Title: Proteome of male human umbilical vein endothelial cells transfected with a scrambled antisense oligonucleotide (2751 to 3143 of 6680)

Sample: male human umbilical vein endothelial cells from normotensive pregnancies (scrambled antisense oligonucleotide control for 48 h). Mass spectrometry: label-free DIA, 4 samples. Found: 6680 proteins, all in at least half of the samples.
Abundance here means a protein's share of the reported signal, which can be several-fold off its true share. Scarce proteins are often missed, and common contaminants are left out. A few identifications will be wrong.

2751. VIP36-like protein (LMAN2L): 42 ppm
2752. N-alpha-acetyltransferase 35, NatC auxiliary subunit (NAA35): 42 ppm
2753. Tensin-1 (TNS1): 42 ppm
2754. Phosphatidylinositol-3,5-bisphosphate 3-phosphatase MTMR6 (MTMR6): 42 ppm
2755. CDK5 regulatory subunit-associated protein 3 (CDK5RAP3): 42 ppm
2756. Coiled-coil-helix-coiled-coil-helix domain-containing protein 2 (CHCHD2): 42 ppm
2757. Diacylglycerol lipase-beta (DAGLB): 42 ppm
2758. Negative elongation factor A (NELFA): 42 ppm
2759. Ubiquitin-conjugating enzyme E2 G2 (UBE2G2): 42 ppm
2760. Protein Dr1 (DR1): 42 ppm
2761. Nucleolar complex protein 3 homolog (NOC3L): 42 ppm
2762. Endonuclease domain-containing 1 protein (ENDOD1): 42 ppm
2763. Phosphopantothenate--cysteine ligase (PPCS): 42 ppm
2764. Ribonuclease H2 subunit B (RNASEH2B): 42 ppm
2765. Low-density lipoprotein receptor (LDLR): 42 ppm
2766. Protein disulfide isomerase CRELD2 (CRELD2): 42 ppm
2767. DNA mismatch repair protein Mlh1 (MLH1): 42 ppm
2768. Lymphokine-activated killer T-cell-originated protein kinase (PBK): 42 ppm
2769. Phosphatidylinositol 3-kinase catalytic subunit type 3 (PIK3C3): 42 ppm
2770. Aftiphilin (AFTPH): 42 ppm
2771. TP53-binding protein 1 (TP53BP1): 42 ppm
2772. SRSF protein kinase 2 (SRPK2): 42 ppm
2773. Alpha-mannosidase 2 (MAN2A1): 42 ppm
2774. Liprin-alpha-1 (PPFIA1): 42 ppm
2775. Fragile X messenger ribonucleoprotein 1 (FMR1): 42 ppm
2776. Non-selective voltage-gated ion channel VDAC3 (VDAC3): 42 ppm
2777. ATP-dependent RNA helicase DDX54 (DDX54): 42 ppm
2778. GTPase IMAP family member 1 (GIMAP1): 42 ppm
2779. Protein LZIC (LZIC): 42 ppm
2780. SAM and SH3 domain-containing protein 1 (SASH1): 42 ppm
2781. Phosphoinositide 3-kinase regulatory subunit 4 (PIK3R4): 42 ppm
2782. Lys-63-specific deubiquitinase BRCC36 (BRCC3): 42 ppm
2783. Protein kinase C and casein kinase substrate in neurons protein 2 (PACSIN2): 42 ppm
2784. Schlafen family member 5 (SLFN5): 42 ppm
2785. GTPase-activating protein and VPS9 domain-containing protein 1 (GAPVD1): 42 ppm
2786. DNA-directed RNA polymerase I subunit RPA2 (POLR1B): 42 ppm
2787. Amyloid beta precursor like protein 2 (APLP2): 42 ppm
2788. Exosome complex component RRP41 (EXOSC4): 42 ppm
2789. THUMP domain-containing protein 1 (THUMPD1): 42 ppm
2790. Integrator complex subunit 3 (INTS3): 41 ppm
2791. Cytochrome b-c1 complex subunit 7 (UQCRB): 41 ppm
2792. Synaptojanin-2-binding protein (SYNJ2BP): 41 ppm
2793. HLA class I histocompatibility antigen, alpha chain E (HLA-E): 41 ppm
2794. Actin-binding protein WASF2 (WASF2): 41 ppm
2795. Tyrosine-protein kinase BAZ1B (BAZ1B): 41 ppm
2796. Splicing factor 45 (RBM17): 41 ppm
2797. Nibrin (NBN): 41 ppm
2798. Nuclear receptor coactivator 5 (NCOA5): 41 ppm
2799. GPI-anchor transamidase component GPAA1 (GPAA1): 41 ppm
2800. Epidermal growth factor receptor substrate 15 (EPS15): 41 ppm
2801. Disintegrin and metalloproteinase domain-containing protein 9 (ADAM9): 41 ppm
2802. Ribosomal protein S6 kinase alpha-3 (RPS6KA3): 41 ppm
2803. Bis(5'-adenosyl)-triphosphatase ENPP4 (ENPP4): 41 ppm
2804. Focadhesin (FOCAD): 41 ppm
2805. 45 kDa calcium-binding protein (SDF4): 41 ppm
2806. Nuclear pore complex protein Nup85 (NUP85): 41 ppm
2807. Structural maintenance of chromosomes protein 1A (SMC1A): 41 ppm
2808. Pre-mRNA-splicing regulator WTAP (WTAP): 41 ppm
2809. Torsin-1A (TOR1A): 41 ppm
2810. Vacuolar protein-sorting-associated protein 36 (VPS36): 41 ppm
2811. Zinc finger C3HC-type protein 1 (ZC3HC1): 41 ppm
2812. FYVE, RhoGEF and PH domain-containing protein 5 (FGD5): 41 ppm
2813. Histone-lysine N-methyltransferase SETD7 (SETD7): 41 ppm
2814. Ubiquitin conjugation factor E4 A (UBE4A): 41 ppm
2815. Alpha- and gamma-adaptin-binding protein p34 (AAGAB): 41 ppm
2816. Lanosterol synthase (LSS): 41 ppm
2817. ATP-dependent DNA/RNA helicase DHX36 (DHX36): 41 ppm
2818. Phosducin-like protein 3 (PDCL3): 41 ppm
2819. Late secretory pathway protein AVL9 homolog (AVL9): 41 ppm
2820. ATP-binding cassette sub-family D member 1 (ABCD1): 41 ppm
2821. Tyrosine-protein kinase JAK1 (JAK1): 41 ppm
2822. Ester hydrolase C11orf54 (C11orf54): 41 ppm
2823. EKC/KEOPS complex subunit TP53RK (TP53RK): 41 ppm
2824. SCY1-like protein 2 (SCYL2): 41 ppm
2825. Thioredoxin-related transmembrane protein 4 (TMX4): 41 ppm
2826. Double-strand break repair protein MRE11 (MRE11): 41 ppm
2827. U4/U6 small nuclear ribonucleoprotein Prp4 (PRPF4): 41 ppm
2828. Sorting nexin-18 (SNX18): 41 ppm
2829. Selenoprotein H (SELENOH): 41 ppm
2830. CCA tRNA nucleotidyltransferase 1, mitochondrial (TRNT1): 40 ppm
2831. Lysophosphatidylcholine acyltransferase 2 (LPCAT2): 40 ppm
2832. Phosphatidylinositol-3-phosphatase SAC1 (SACM1L): 40 ppm
2833. Glioma pathogenesis-related protein 1 (GLIPR1): 40 ppm
2834. Protein NipSnap homolog 3A (NIPSNAP3A): 40 ppm
2835. Exocyst complex component 5 (EXOC5): 40 ppm
2836. Death-associated protein 1 (DAP): 40 ppm
2837. Kinesin-like protein KIF11 (KIF11): 40 ppm
2838. Glutamine-dependent NAD(+) synthetase (NADSYN1): 40 ppm
2839. GRB10-interacting GYF protein 2 (GIGYF2): 40 ppm
2840. Conserved oligomeric Golgi complex subunit 2 (COG2): 40 ppm
2841. Metaxin-2 (MTX2): 40 ppm
2842. ATP synthase F(0) complex subunit j, mitochondrial (ATP5MJ): 40 ppm
2843. Deoxynucleotidyltransferase terminal-interacting protein 2 (DNTTIP2): 40 ppm
2844. Probable ATP-dependent RNA helicase DDX23 (DDX23): 40 ppm
2845. Mitochondrial carrier homolog 2 (MTCH2): 40 ppm
2846. Transcriptional regulator QRICH1 (QRICH1): 40 ppm
2847. Large ribosomal subunit protein uL3m (MRPL3): 40 ppm
2848. Endoplasmic reticulum-Golgi intermediate compartment protein 2 (ERGIC2): 40 ppm
2849. Ubiquitin-like modifier-activating enzyme 7 (UBA7): 40 ppm
2850. SWI/SNF-related matrix-associated actin-dependent regulator of chromatin subfamily A member 4 (SMARCA4): 40 ppm
2851. Ubiquitin-conjugating enzyme E2 R1 (CDC34): 40 ppm
2852. Cleavage and polyadenylation specificity factor subunit 3 (CPSF3): 40 ppm
2853. NAD-dependent protein deacylase sirtuin-5, mitochondrial (SIRT5): 40 ppm
2854. Riboflavin kinase (RFK): 40 ppm
2855. FAST kinase domain-containing protein 4 (TBRG4): 40 ppm
2856. Glycogenin-1 (GYG1): 40 ppm
2857. Ubiquitin carboxyl-terminal hydrolase 8 (USP8): 40 ppm
2858. Protein jagged-1 (JAG1): 40 ppm
2859. Nucleolar protein 14 (NOP14): 40 ppm
2860. Protein IWS1 homolog (IWS1): 40 ppm
2861. Metaxin-1 (MTX1): 40 ppm
2862. Ubiquitin-fold modifier-conjugating enzyme 1 (UFC1): 40 ppm
2863. Regulator of nonsense transcripts 2 (UPF2): 40 ppm
2864. Gamma-adducin (ADD3): 40 ppm
2865. Serglycin (SRGN): 40 ppm
2866. Glutamyl-tRNA(Gln) amidotransferase subunit B, mitochondrial (GATB): 40 ppm
2867. Transmembrane emp24 domain-containing protein 3 (TMED3): 40 ppm
2868. Serine/threonine-protein phosphatase 6 regulatory subunit 2 (PPP6R2): 39 ppm
2869. Large ribosomal subunit protein mL49 (MRPL49): 39 ppm
2870. Enhancer of mRNA-decapping protein 3 (EDC3): 39 ppm
2871. Pescadillo homolog (PES1): 39 ppm
2872. ADP-ribose pyrophosphatase, mitochondrial (NUDT9): 39 ppm
2873. Pre-mRNA-splicing factor ATP-dependent RNA helicase DHX16 (DHX16): 39 ppm
2874. NBAS subunit of NRZ tethering complex (NBAS): 39 ppm
2875. WASH complex subunit 3 (WASHC3): 39 ppm
2876. U3 small nucleolar RNA-interacting protein 2 (RRP9): 39 ppm
2877. RNA-binding motif, single-stranded-interacting protein 1 (RBMS1): 39 ppm
2878. Basal cell adhesion molecule (BCAM): 39 ppm
2879. Cytosolic iron-sulfur assembly component 2A (CIAO2A): 39 ppm
2880. Lysosomal alpha-mannosidase (MAN2B1): 39 ppm
2881. Lariat debranching enzyme (DBR1): 39 ppm
2882. Target of Myb1 membrane trafficking protein (TOM1): 39 ppm
2883. DnaJ homolog subfamily B member 12 (DNAJB12): 39 ppm
2884. Mitotic spindle assembly checkpoint protein MAD2A (MAD2L1): 39 ppm
2885. Squalene synthase (FDFT1): 39 ppm
2886. Persulfide dioxygenase ETHE1, mitochondrial (ETHE1): 39 ppm
2887. Remodeling and spacing factor 1 (RSF1): 39 ppm
2888. Conserved oligomeric Golgi complex subunit 6 (COG6): 39 ppm
2889. Chitobiosyldiphosphodolichol beta-mannosyltransferase (ALG1): 39 ppm
2890. Mitochondrial import inner membrane translocase subunit TIM50 (TIMM50): 39 ppm
2891. Zinc finger protein 512 (ZNF512): 39 ppm
2892. KIF-binding protein (KIFBP): 39 ppm
2893. Alpha-1,3/1,6-mannosyltransferase ALG2 (ALG2): 39 ppm
2894. Transmembrane protein 214 (TMEM214): 39 ppm
2895. Pyrroline-5-carboxylate reductase 1, mitochondrial (PYCR1): 39 ppm
2896. Glutaryl-CoA dehydrogenase, mitochondrial (GCDH): 39 ppm
2897. Mitochondrial ribonuclease P catalytic subunit (PRORP): 39 ppm
2898. Stromal cell-derived factor 2-like protein 1 (SDF2L1): 39 ppm
2899. Small ribosomal subunit protein mS25 (MRPS25): 39 ppm
2900. ADP-ribosylation factor-binding protein GGA1 (GGA1): 38 ppm
2901. Protein NDRG3 (NDRG3): 38 ppm
2902. Calcium/calmodulin-dependent protein kinase type 1 (CAMK1): 38 ppm
2903. Neuronal calcium sensor 1 (NCS1): 38 ppm
2904. TBC1 domain family member 15 (TBC1D15): 38 ppm
2905. Endoplasmic reticulum transmembrane helix translocase (ATP13A1): 38 ppm
2906. Bcl-2-like protein 13 (BCL2L13): 38 ppm
2907. Pre-mRNA-splicing factor ATP-dependent RNA helicase PRP16 (DHX38): 38 ppm
2908. Tumor protein D52 (TPD52): 38 ppm
2909. Putative HLA class I histocompatibility antigen, alpha chain H (HLA-H): 38 ppm
2910. DnaJ homolog subfamily C member 11 (DNAJC11): 38 ppm
2911. Ras-related GTP-binding protein C (RRAGC): 38 ppm
2912. Mitochondrial inner membrane protein OXA1L (OXA1L): 38 ppm
2913. Centrin-2 (CETN2): 38 ppm
2914. E3 ubiquitin-protein ligase NEDD4 (NEDD4): 38 ppm
2915. Condensin complex subunit 3 (NCAPG): 38 ppm
2916. Alpha-2-macroglobulin receptor-associated protein (LRPAP1): 38 ppm
2917. Rho-related GTP-binding protein RhoJ (RHOJ): 38 ppm
2918. Adipogenesis regulatory factor (ADIRF): 38 ppm
2919. Copine-2 (CPNE2): 38 ppm
2920. UDP-N-acetylglucosamine--peptide N-acetylglucosaminyltransferase 110 kDa subunit (OGT): 38 ppm
2921. GMP reductase 1 (GMPR): 38 ppm
2922. UBX domain-containing protein 7 (UBXN7): 38 ppm
2923. Gasdermin-E (GSDME): 38 ppm
2924. Zinc finger protein ZPR1 (ZPR1): 38 ppm
2925. Translational activator of cytochrome c oxidase 1 (TACO1): 38 ppm
2926. Ankyrin repeat domain-containing protein 50 (ANKRD50): 38 ppm
2927. Trafficking protein particle complex subunit 5 (TRAPPC5): 38 ppm
2928. Glutathione S-transferase Mu 1 (GSTM1): 38 ppm, detected in 3 of 4
2929. Synaptosomal-associated protein 29 (SNAP29): 38 ppm
2930. E3 ubiquitin-protein ligase HECW2 (HECW2): 38 ppm
2931. RNA-binding protein 27 (RBM27): 38 ppm
2932. Zinc finger ZZ-type and EF-hand domain-containing protein 1 (ZZEF1): 38 ppm
2933. Thiopurine S-methyltransferase (TPMT): 38 ppm
2934. 2-oxoadipate dehydrogenase complex component E1 (DHTKD1): 38 ppm
2935. RNA-binding protein 42 (RBM42): 38 ppm
2936. Calcium uniporter protein, mitochondrial (MCU): 38 ppm
2937. FAS-associated factor 1 (FAF1): 38 ppm
2938. Esterase OVCA2 (OVCA2): 38 ppm
2939. E3 ubiquitin-protein ligase RNF149 (RNF149): 38 ppm
2940. GA-binding protein alpha chain (GABPA): 38 ppm
2941. Quinone oxidoreductase-like protein 1 (CRYZL1): 38 ppm
2942. Ufm1-specific protease 2 (UFSP2): 38 ppm
2943. Ras-related protein Rab-31 (RAB31): 38 ppm
2944. Tetratricopeptide repeat protein 4 (TTC4): 38 ppm
2945. Diablo IAP-binding mitochondrial protein (DIABLO): 38 ppm
2946. RUN and FYVE domain-containing protein 2 (RUFY2): 38 ppm
2947. Centromere protein V (CENPV): 37 ppm
2948. Death-associated protein kinase 3 (DAPK3): 37 ppm
2949. Delta-aminolevulinic acid dehydratase (ALAD): 37 ppm
2950. Guanine nucleotide-binding protein G(I)/G(S)/G(O) subunit gamma-5 (GNG5): 37 ppm
2951. Sphingosine 1-phosphate receptor 1 (S1PR1): 37 ppm
2952. E3 ubiquitin-protein ligase MYCBP2 (MYCBP2): 37 ppm
2953. RUN and FYVE domain-containing protein 1 (RUFY1): 37 ppm
2954. Tricarboxylate transport protein, mitochondrial (SLC25A1): 37 ppm
2955. Proteasome subunit beta type-10 (PSMB10): 37 ppm
2956. Serine hydrolase RBBP9 (RBBP9): 37 ppm
2957. Mediator of RNA polymerase II transcription subunit 23 (MED23): 37 ppm
2958. Alpha-parvin (PARVA): 37 ppm
2959. ATP-dependent clpX-like chaperone, mitochondrial (CLPX): 37 ppm
2960. Tetratricopeptide repeat protein 9C (TTC9C): 37 ppm
2961. Mitochondrial inner membrane m-AAA protease component AFG3L2 (AFG3L2): 37 ppm
2962. SH3 and multiple ankyrin repeat domains protein 3 (SHANK3): 37 ppm
2963. Threonylcarbamoyl-AMP synthase (YRDC): 37 ppm
2964. SR-related and CTD-associated factor 8 (SCAF8): 37 ppm
2965. Mitofusin-2 (MFN2): 37 ppm
2966. Interferon-inducible double-stranded RNA-dependent protein kinase activator A (PRKRA): 37 ppm
2967. Insulin-like growth factor-binding protein 7 (IGFBP7): 37 ppm
2968. Probable ATP-dependent RNA helicase DHX37 (DHX37): 37 ppm
2969. Tetratricopeptide repeat protein 27 (TTC27): 37 ppm
2970. GPI-anchor transamidase component PIGT (PIGT): 37 ppm
2971. Nonsense-mediated mRNA decay factor SMG9 (SMG9): 37 ppm
2972. Adenosine 3'-phospho 5'-phosphosulfate transporter 1 (SLC35B2): 37 ppm
2973. Lysyl oxidase homolog 2 (LOXL2): 37 ppm
2974. BolA-like protein 3 (BOLA3): 37 ppm
2975. U8 snoRNA-decapping enzyme (NUDT16): 37 ppm
2976. Pseudouridylate synthase 1 homolog (PUS1): 37 ppm
2977. Density-regulated protein (DENR): 37 ppm
2978. ATP synthase F(0) complex subunit k, mitochondrial (ATP5MK): 37 ppm
2979. Serine protease HTRA2, mitochondrial (HTRA2): 37 ppm
2980. Lipopolysaccharide-responsive and beige-like anchor protein (LRBA): 37 ppm
2981. CDK2-associated and cullin domain-containing protein 1 (CACUL1): 37 ppm
2982. Bromodomain-containing protein 8 (BRD8): 37 ppm
2983. Alpha-1,3-mannosyl-glycoprotein 2-beta-N-acetylglucosaminyltransferase (MGAT1): 37 ppm
2984. Transcription factor Jun (JUN): 37 ppm
2985. Fibulin-1 (FBLN1): 37 ppm
2986. Prolyl endopeptidase-like (PREPL): 37 ppm
2987. WD repeat-containing protein 74 (WDR74): 36 ppm
2988. Acetyl-coenzyme A synthetase, cytoplasmic (ACSS2): 36 ppm
2989. Cysteine protease ATG4A (ATG4A): 36 ppm
2990. Serine/threonine-protein phosphatase 2A 55 kDa regulatory subunit B delta isoform (PPP2R2D): 36 ppm
2991. Pumilio homolog 1 (PUM1): 36 ppm
2992. Cullin-5 (CUL5): 36 ppm
2993. PRKC apoptosis WT1 regulator protein (PAWR): 36 ppm
2994. Crooked neck-like protein 1 (CRNKL1): 36 ppm
2995. Large ribosomal subunit protein mL51 (MRPL51): 36 ppm
2996. Disintegrin and metalloproteinase domain-containing protein 10 (ADAM10): 36 ppm
2997. Putative ATP-dependent RNA helicase DHX57 (DHX57): 36 ppm
2998. Sulfotransferase 1A3 (SULT1A3/SULT1A4): 36 ppm
2999. Tissue-type plasminogen activator (PLAT): 36 ppm
3000. Gephyrin (GPHN): 36 ppm
3001. Protein LSM14 homolog A (LSM14A): 36 ppm
3002. Protein dpy-30 homolog (DPY30): 36 ppm
3003. Ribonuclease H2 subunit A (RNASEH2A): 36 ppm
3004. Probable E3 ubiquitin-protein ligase HERC6 (HERC6): 36 ppm
3005. Cytosolic Fe-S cluster assembly factor NUBP1 (NUBP1): 36 ppm
3006. Dedicator of cytokinesis protein 4 (DOCK4): 36 ppm
3007. Polypyrimidine tract-binding protein 3 (PTBP3): 36 ppm
3008. Ragulator complex protein LAMTOR4 (LAMTOR4): 36 ppm
3009. Membrane cofactor protein (CD46): 36 ppm
3010. 5'-AMP-activated protein kinase catalytic subunit alpha-1 (PRKAA1): 36 ppm
3011. Tyrosine-protein phosphatase non-receptor type 14 (PTPN14): 36 ppm
3012. Serine dehydratase-like (SDSL): 36 ppm
3013. General transcription and DNA repair factor IIH helicase subunit XPD (ERCC2): 36 ppm
3014. Uridine phosphorylase 1 (UPP1): 36 ppm
3015. Exosome complex component RRP40 (EXOSC3): 36 ppm
3016. General transcription factor IIE subunit 1 (GTF2E1): 36 ppm
3017. GTP-binding protein 10 (GTPBP10): 36 ppm
3018. Ferrochelatase, mitochondrial (FECH): 36 ppm
3019. ATPase family AAA domain-containing protein 3B (ATAD3B): 36 ppm
3020. Cytoplasmic tRNA 2-thiolation protein 2 (CTU2): 36 ppm
3021. mRNA-decapping enzyme 1A (DCP1A): 36 ppm
3022. Vacuolar protein sorting-associated protein 26B (VPS26B): 36 ppm
3023. Dynamin-like GTPase OPA1, mitochondrial (OPA1): 36 ppm
3024. Mitochondrial antiviral-signaling protein (MAVS): 36 ppm
3025. ER membrane protein complex subunit 2 (EMC2): 36 ppm
3026. Homer protein homolog 3 (HOMER3): 36 ppm
3027. Putative peptidyl-tRNA hydrolase PTRHD1 (PTRHD1): 36 ppm
3028. ADP-ribosylation factor-like protein 6-interacting protein 1 (ARL6IP1): 36 ppm
3029. Golgi SNAP receptor complex member 1 (GOSR1): 36 ppm
3030. SLAIN motif-containing protein 2 (SLAIN2): 36 ppm
3031. Protein wntless homolog (WLS): 36 ppm
3032. Dual specificity protein kinase TTK (TTK): 36 ppm
3033. Vacuolar ATPase assembly protein VMA22 (VMA22): 36 ppm
3034. Caspase recruitment domain-containing protein 6 (CARD6): 36 ppm
3035. Collagen alpha-2(IV) chain (COL4A2): 36 ppm
3036. Activating signal cointegrator 1 complex subunit 1 (ASCC1): 36 ppm
3037. tRNA (guanine-N(7)-)-methyltransferase non-catalytic subunit WDR4 (WDR4): 36 ppm
3038. PAS domain-containing serine/threonine-protein kinase (PASK): 36 ppm
3039. Dihydroxyacetone phosphate acyltransferase (GNPAT): 36 ppm
3040. Large ribosomal subunit protein uL1m (MRPL1): 36 ppm
3041. Protein Shroom2 (SHROOM2): 36 ppm
3042. Large ribosomal subunit protein mL46 (MRPL46): 36 ppm
3043. SHC-transforming protein 1 (SHC1): 36 ppm
3044. Kelch-like protein 22 (KLHL22): 36 ppm
3045. WW domain-containing adapter protein with coiled-coil (WAC): 36 ppm
3046. E3 ubiquitin-protein ligase ARIH1 (ARIH1): 36 ppm
3047. Mapk-regulated corepressor-interacting protein 1 (MCRIP1): 36 ppm
3048. ER membrane protein complex subunit 5 (MMGT1): 36 ppm
3049. Thiosulfate sulfurtransferase (TST): 35 ppm
3050. LRP chaperone MESD (MESD): 35 ppm
3051. Nuclear receptor-binding protein 2 (NRBP2): 35 ppm
3052. CCR4-NOT transcription complex subunit 10 (CNOT10): 35 ppm
3053. Serine--tRNA ligase, mitochondrial (SARS2): 35 ppm
3054. Sorting nexin-27 (SNX27): 35 ppm
3055. RCC1-like G exchanging factor-like protein (RCC1L): 35 ppm
3056. Lipid droplet-associated hydrolase (LDAH): 35 ppm
3057. DNA-directed RNA polymerases I, II, and III subunit RPABC5 (POLR2L): 35 ppm
3058. Dynein axonemal assembly factor 10 (DNAAF10): 35 ppm
3059. Ubiquitin-protein ligase E3A (UBE3A): 35 ppm
3060. DNA-directed RNA polymerase I subunit RPA49 (POLR1E): 35 ppm
3061. Large ribosomal subunit protein mL45 (MRPL45): 35 ppm
3062. Dehydrogenase/reductase SDR family member 4 (DHRS4): 35 ppm
3063. Thyroid receptor-interacting protein 11 (TRIP11): 35 ppm
3064. Fructose-bisphosphate aldolase C (ALDOC): 35 ppm
3065. A disintegrin and metalloproteinase with thrombospondin motifs 4 (ADAMTS4): 35 ppm
3066. Ribosomal RNA processing protein 1 homolog B (RRP1B): 35 ppm
3067. Serum response factor-binding protein 1 (SRFBP1): 35 ppm
3068. Methylsterol monooxygenase 1 (MSMO1): 35 ppm
3069. Protein-lysine N-trimethyltransferase SMYD5 (SMYD5): 35 ppm
3070. Transportin-3 (TNPO3): 35 ppm
3071. Plasma membrane calcium-transporting ATPase 1 (ATP2B1): 35 ppm
3072. DENN domain-containing protein 10 (DENND10): 35 ppm
3073. FAST kinase domain-containing protein 2, mitochondrial (FASTKD2): 35 ppm
3074. CDGSH iron-sulfur domain-containing protein 2 (CISD2): 35 ppm
3075. Dual specificity mitogen-activated protein kinase kinase 3 (MAP2K3): 35 ppm
3076. Cyclin-dependent kinase 9 (CDK9): 35 ppm
3077. tRNA (34-2'-O)-methyltransferase regulator WDR6 (WDR6): 35 ppm
3078. Protein MON2 homolog (MON2): 35 ppm
3079. Nuclear factor 1 C-type (NFIC): 35 ppm
3080. Neurogranin (NRGN): 35 ppm
3081. Pyruvate dehydrogenase phosphatase regulatory subunit, mitochondrial (PDPR): 35 ppm
3082. Peptidyl-prolyl cis-trans isomerase F, mitochondrial (PPIF): 35 ppm
3083. Interferon-induced protein 44-like (IFI44L): 35 ppm
3084. Lipoma-preferred partner (LPP): 35 ppm
3085. DNA mismatch repair protein Msh6 (MSH6): 35 ppm
3086. F-box-like/WD repeat-containing protein TBL1XR1 (TBL1XR1): 35 ppm
3087. Cadherin-2 (CDH2): 35 ppm
3088. CDP-diacylglycerol--inositol 3-phosphatidyltransferase (CDIPT): 35 ppm
3089. Ubiquitin-conjugating enzyme E2 A (UBE2A): 35 ppm
3090. Protein LTV1 homolog (LTV1): 35 ppm
3091. ATP-dependent RNA helicase DHX8 (DHX8): 35 ppm
3092. Leucine zipper protein 1 (LUZP1): 35 ppm
3093. Protein sel-1 homolog 1 (SEL1L): 35 ppm
3094. Kanadaptin (SLC4A1AP): 35 ppm
3095. Protein zwilch homolog (ZWILCH): 35 ppm
3096. HBS1-like protein (HBS1L): 35 ppm
3097. Vacuolar ATPase assembly protein VMA12 (VMA12): 35 ppm
3098. Tryptophan--tRNA ligase, mitochondrial (WARS2): 35 ppm
3099. HAUS augmin-like complex subunit 2 (HAUS2): 35 ppm
3100. Serine/threonine-protein kinase Nek9 (NEK9): 34 ppm
3101. Leucyl-cystinyl aminopeptidase (LNPEP): 34 ppm
3102. FK506-binding protein 15 (FKBP15): 34 ppm
3103. G-patch domain and KOW motifs-containing protein (GPKOW): 34 ppm
3104. Polyadenylate-binding protein-interacting protein 1 (PAIP1): 34 ppm
3105. Amine oxidase [flavin-containing] A (MAOA): 34 ppm
3106. RNA binding protein fox-1 homolog 2 (RBFOX2): 34 ppm
3107. Probable ATP-dependent RNA helicase DDX41 (DDX41): 34 ppm
3108. Nucleoporin NUP188 (NUP188): 34 ppm
3109. Acylphosphatase-1 (ACYP1): 34 ppm
3110. Disks large-associated protein 5 (DLGAP5): 34 ppm
3111. Sialin (SLC17A5): 34 ppm
3112. Forkhead box protein K1 (FOXK1): 34 ppm
3113. All-trans-retinol 13,14-reductase (RETSAT): 34 ppm
3114. Polynucleotide 5'-hydroxyl-kinase NOL9 (NOL9): 34 ppm
3115. Phosphatidylinositol 3-kinase regulatory subunit alpha (PIK3R1): 34 ppm
3116. Leucine-rich repeat flightless-interacting protein 2 (LRRFIP2): 34 ppm
3117. Cap-specific mRNA (nucleoside-2'-O-)-methyltransferase 1 (CMTR1): 34 ppm
3118. COMM domain-containing protein 10 (COMMD10): 34 ppm
3119. Protein MIX23 (MIX23): 34 ppm
3120. Golgin subfamily A member 2 (GOLGA2): 34 ppm
3121. Voltage-dependent calcium channel subunit alpha-2/delta-1 (CACNA2D1): 34 ppm
3122. Nucleolar protein 9 (NOP9): 34 ppm
3123. Selenocysteine-specific elongation factor (EEFSEC): 34 ppm
3124. Glutamate--cysteine ligase catalytic subunit (GCLC): 34 ppm
3125. tRNA:m(4)X modification enzyme TRM13 homolog (TRMT13): 34 ppm
3126. Deaminated glutathione amidase (NIT1): 34 ppm
3127. Ras GTPase-activating protein 1 (RASA1): 34 ppm
3128. Vacuolar protein sorting-associated protein 33B (VPS33B): 34 ppm
3129. Phosphatidate cytidylyltransferase, mitochondrial (TAMM41): 34 ppm
3130. p21-activated protein kinase-interacting protein 1 (PAK1IP1): 34 ppm
3131. tRNA-dihydrouridine(20) synthase [NAD(P)+]-like (DUS2): 34 ppm
3132. FHF complex subunit HOOK interacting protein 2A (FHIP2A): 34 ppm
3133. Mitochondrial import inner membrane translocase subunit Tim17-B (TIMM17B): 34 ppm
3134. Stimulator of interferon genes protein (STING1): 34 ppm, detected in 3 of 4
3135. E3 ubiquitin-protein ligase RBX1 (RBX1): 34 ppm
3136. Leucine--tRNA ligase, mitochondrial (LARS2): 34 ppm
3137. Large ribosomal subunit protein mL43 (MRPL43): 33 ppm
3138. Selenoprotein N (SELENON): 33 ppm
3139. Telomeric repeat-binding factor 2-interacting protein 1 (TERF2IP): 33 ppm
3140. D-glucuronyl C5-epimerase (GLCE): 33 ppm
3141. DnaJ homolog subfamily C member 2 (DNAJC2): 33 ppm
3142. Brefeldin A-inhibited guanine nucleotide-exchange protein 1 (ARFGEF1): 33 ppm
3143. RNA-binding protein 7 (RBM7): 33 ppm